Schizosaccharomyces pombe tif223 Translation initiation factor eIF2B subunit gamma

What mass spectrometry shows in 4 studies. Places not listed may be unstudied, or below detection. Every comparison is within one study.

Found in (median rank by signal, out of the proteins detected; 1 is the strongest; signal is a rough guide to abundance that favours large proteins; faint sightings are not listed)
- cultured cells  rank 840 of 2400 (3 studies, 840 to 870)

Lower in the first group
- Schizosaccharomyces pombe whole-cell lysates; phosphate-free medium for 8 h vs before starvation: 1.5-fold
- Schizosaccharomyces pombe whole-cell lysates; phosphate-free medium for 12 h vs before starvation: 1.7-fold
- Schizosaccharomyces pombe whole-cell lysates; phosphate-free medium for 24 h vs before starvation: 2-fold